4-Ethylphenyl sulfate

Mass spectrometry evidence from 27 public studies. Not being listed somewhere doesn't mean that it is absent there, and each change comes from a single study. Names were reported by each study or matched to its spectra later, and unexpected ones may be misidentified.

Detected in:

- blood plasma (Homo sapiens)	10 studies
- blood serum (Homo sapiens)	4 studies
- blood serum (Mus musculus)	4 studies
- urine (Homo sapiens)	3 studies
- blood plasma (Mus musculus)	3 studies
- right ventricle (Rattus norvegicus)	2 studies
- blood serum (Homo sapiens with Plasmodium falciparum)	1 study
- lung (Mus musculus)	1 study
- blood plasma (Mus musculus with Plasmodium chabaudi)	1 study
- feces (Mus musculus)	1 study
- CD8+ T cells (Mus musculus)	1 study
- blood plasma (Rattus norvegicus)	1 study

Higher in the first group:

- EDTA blood plasma of 10-month-old male db/db mice vs EDTA blood plasma of 10-month-old male db/m mice; db/db diabetic vs db/m control, both at daytime (ZT5): 6.1× (n=4)
- blood plasma of healthy omnivorous adult women; 4-day vegetarian diet vs habitual omnivorous diet: 7.8× (n=35)
- blood plasma of adults aged 40-80 years from the SPIROMICS cohort; current smokers vs never smokers: 1.7× (n=57)
- cooked pectoralis profundus muscle of Black Angus cattle; pasture-finished vs grain-finished: 5.1× (n=18)
- longissimus dorsi muscle (ribeye) of Black Angus cattle; grass-fed (pasture-finished) vs grain-fed: 4.8× (n=8)
- urine of healthy omnivorous adult women; 4-day vegetarian diet vs habitual omnivorous diet: 8.3× (n=35)

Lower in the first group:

- blood plasma of obese adults vs blood plasma of lean adults without neuropathy; obesity without neuropathy vs lean controls: 2.1× (n=43)
- serum of adult male C57BL/6J mice; antibiotic cocktail vs normal drinking water, both exposed to air: 190× (n=7)
- lung tissue of adult male C57BL/6J mice; antibiotics vs control water, both in air: quantified only in water, air (n=7)
- right ventricular free wall of adult male rats; monocrotaline with vehicle vs control: 2.2× (n=10)